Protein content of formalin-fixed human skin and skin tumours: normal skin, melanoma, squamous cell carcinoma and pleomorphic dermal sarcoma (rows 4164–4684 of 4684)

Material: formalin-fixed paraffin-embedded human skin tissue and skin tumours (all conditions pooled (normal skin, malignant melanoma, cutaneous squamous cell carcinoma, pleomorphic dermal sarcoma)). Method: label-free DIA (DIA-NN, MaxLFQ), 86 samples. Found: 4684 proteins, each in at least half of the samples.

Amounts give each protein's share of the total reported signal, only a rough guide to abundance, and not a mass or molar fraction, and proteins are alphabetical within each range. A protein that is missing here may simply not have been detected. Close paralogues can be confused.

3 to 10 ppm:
ABCC4
ACAP1
ACE
AGAP3
AKAP10
AKAP9
AKT3
AKTIP
ALG12
ANAPC2
ANTXR1
AP4S1
AP5Z1
APIP
ARHGAP32
ARHGAP5
ARHGEF11
ARHGEF17
ARHGEF40
ARHGEF5
ARL15
ARPIN
ARSB
ATAD1
ATE1
ATG101
ATG2B
ATG5
ATP11A
ATP2C1
ATP5IF1
ATP6AP2
ATP6V0A2
ATP7A
ATP9A
ATRN
ATXN2
B3GALT6
BACH1
BAD
BAG5
BCHE
BCR
BPTF
BRAF
BRD1
BSDC1
BUD13
C1orf52
C3orf38
C8orf82
CALCOCO1
CAMSAP2
CAPN5
CARS2
CCDC134
CCDC51
CCDC86
CCDC88A
CCM2
CDK12
CDKAL1
CEBPB
CEMIP2
CENPC
CES2
CHD1L
CHD3
CHD7
CIC
CLIC6
CNOT9
COBLL1
COL8A2
COMMD10
COMMD9
COQ10B
COQ6
COQ7
COX15
CPN1
CRIP1
CROT
CRYBG2
CSNK1E
CSNK1G2
CTBS
CTIF
CTU1
CYP2S1
CYTH4
DCAF1
DCAKD
DCTN5
DCUN1D3
DCUN1D5
DDR2
DDX10
DHX38
DIMT1
DLGAP4
DMXL1
DNAJB4
DNAJC10
DNM1
DNMBP
DOCK10
DPH1
DPYS
DTNA
DTNBP1
DUS3L
DYM
EED
EEF1E1
EHBP1
ELP4
ENG
ENPP4
EPM2AIP1
EPN2
ERCC1
ETV6
FAM120B
FAM120C
FARS2
FASTKD5
FBXL18
FBXL8
FBXO6
FCHSD1
FCN3
FIS1
FKBP14
FLYWCH2
FNDC3A
FUCA2
FYN
GALK2
GAS7
GATAD2B
GATB
GDAP2
GEMIN4
GET4
GGA2
GGT5
GIMAP5
GIMAP8
GLA
GLT8D1
GMFG
GNA15
GNB1L
GNL2
GNPAT
GPN1
GSK3A
GSTA4
GSTM4
GTF2H4
GTF3C2
GUCY1A1
HACD2
HACE1
HDAC7
HEATR5A
HERC2
HLA-E
HLTF
HMG20A
HPF1
HPGD
HPS6
HSD17B8
HYPK
IGF1R
INPP5F
INPPL1
INTS14
INTS4
INTS6
IPO11
IQSEC1
IRF2BP1
ITGA4
ITGA7
ITPRIP
KATNA1
KBTBD11
KDELR1
KHDRBS3
KIAA0930
KIAA1191
KIAA1671
KIAA2013
KIDINS220
KIF21A
KIFAP3
KIRREL1
KLHL42
LARP4
LMF1
LPAR1
LPIN1
LRRC1
LRRC8A
LRWD1
LTN1
LYAR
LYST
MAIP1
MAN1A2
MAN1B1
MAP1LC3B2/MAP1LC3B
MAP2K1
MAP3K5
MAP3K6
MAP4K5
MCAT
MCC
MCM3AP
MDN1
MECR
MED12
MED14
MED17
MED20
MEF2D
METTL1
MFAP2
MFN1
MGST3
MIB1
MICALL2
MIDEAS
MIER1
MINDY1
MINK1
MLYCD
MOCS3
MORC2
MPV17
MROH1
MRPL49
MRPL50
MRPS11
MRPS21
MRPS30
MRPS35
MSH3
MSI2
MSTO1
MT-ND5
MTA1
MTA3
MTARC2
MTHFR
MTMR3
MTR
MTX2
MXRA7
NAA25
NAAA
NCAPD2
NCAPH
NCBP3
NCF1B/NCF1C/NCF1
NDC1
NDUFA4L2
NDUFAF2
NEFL
NFATC2
NGDN
NHERF2
NINJ1
NKIRAS2
NME7
NMT2
NOL6
NOSIP
NOTCH2
NQO1
NQO2
NSUN5
NT5DC1
NTHL1
NUDT9
NUP35
OCIAD2
OS9
OSBPL10
OSGEPL1
OSTC
OTUD7B
OXR1
P2RX7
PACS2
PAFAH2
PANK1
PAPLN
PARD3
PARS2
PCDHGC3
PCIF1
PCNT
PECR
PELO
PEX13
PEX3
PGS1
PHACTR4
PHC2
PHF23
PHF6
PHLDA3
PHLDB2
PHPT1
PI4KB
PIP4K2B
PITPNM1
PLEK2
PLEKHA1
PLEKHM2
PNO1
POFUT2
POLR1E
POP4
PPFIBP2
PPP1R14B
PPP2R1B
PRAG1
PRCC
PRKCI
PROM2
PRORP
PRPSAP1
PRRC2B
PSTPIP2
PTK2B
PTK6
PTPRA
PTPRG
RABEP1
RABEP2
RABGEF1
RALGAPA2
RARRES2
RARS2
RBM15B
RBM19
RBMXL1
REEP4
REPS1
RGS10
RICTOR
RMND5A
RNASE4
RNF214
RNF25
ROBO1
RPAP1
RPS24
RPUSD2
RRP15
RSF1
RTN4IP1
RWDD1
RXRB
SAAL1
SAMD4B
SBF2
SCAF11
SCLY
SDE2
SDF2L1
SDSL
SEPHS2
SEPTIN1
SETD1A
SETX
SF1
SGCE
SHPK
SIGMAR1
SLC17A5
SLC25A19
SLC25A5
SLC35E1
SLC35F6
SLC9A1
SMAD4
SMG1
SMYD5
SNX33
SPECC1L
SPEN
SPG11
SPG21
SPINK5
SPOUT1
SQLE
SRCAP
SRPK2
SRPX2
STAP2
STRN3
SULT1A3/SULT1A4
SUOX
SYDE1
SYNJ1
SZRD1
TACC2
TAF5
TASOR
TBC1D24
TBCK
TCEAL4
TCP11L1
TDRD7
TEAD1
THADA
TIGAR
TIMM29
TIMMDC1
TMEM65
TMEM97
TNFAIP3
TNFAIP8
TPD52
TRABD
TRAPPC10
TRIM38
TRIM65
TRMT112
TRMT1L
TRMT5
TRMT61A
TRPM4
TTC19
TTC27
TTI1
TTPAL
TUT7
TXNIP
UBE2J1
UBE2L6
UBQLN2
UBR2
UBR7
UCK2
UCKL1
UGGT2
UHRF1
UNG
URB1
URI1
URM1
USP19
USP34
UTP11
UTP18
UTP3
VIRMA
VKORC1L1
VMA12
VMA22
VPS13D
VRK2
WARS2
WDFY3
WDFY4
WDR48
WDR73
WDR74
WIZ
XIAP
XPO6
ZC2HC1A
ZC3H7B
ZDHHC5
ZFP36L1
ZFP91
ZFYVE26
ZMYND8

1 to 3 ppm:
ANTXR2
BAZ1A
BCKDHB
C1RL
DNPH1
ELOVL1
ERCC4
F13B
FAM98A
FRMD6
GTF2E2
HEATR6
IPO13
ISCU
ITM2B
JMJD7
KCMF1
LRRC41
MBLAC2
MRPL53
NDUFA3
NFKBIB
NUBPL
NUDT12
NUDT18
ORC4
PANX1
RFX1
RPAP3
SDF2
SLC66A2
SMAP
TSC1
WDR59
WWP2
ZDHHC21